Trypanosoma cruzi Tc00.1047053511907.70 (Short chain dehydrogenase/reductase, putative)

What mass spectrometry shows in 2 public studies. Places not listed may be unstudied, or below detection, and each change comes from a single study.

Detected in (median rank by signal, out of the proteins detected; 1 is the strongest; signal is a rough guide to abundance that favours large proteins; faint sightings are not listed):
• epimastigotes: #4600 of 7500 (1 study)

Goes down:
• amastigotes vs epimastigotes — Trypanosoma cruzi Sylvio X10 amastigotes purified from infected H9-C2 cardiomyocyte cultures vs Trypanosoma cruzi Sylvio X10 epimastigotes from axenic culture — 1.6× (n=4)
• cell-derived trypomastigotes vs epimastigotes — Trypanosoma cruzi Sylvio X10 cell culture-derived trypomastigotes from infected H9-C2 cardiomyocyte cultures vs Trypanosoma cruzi Sylvio X10 epimastigotes from axenic culture — 3.2× (n=4)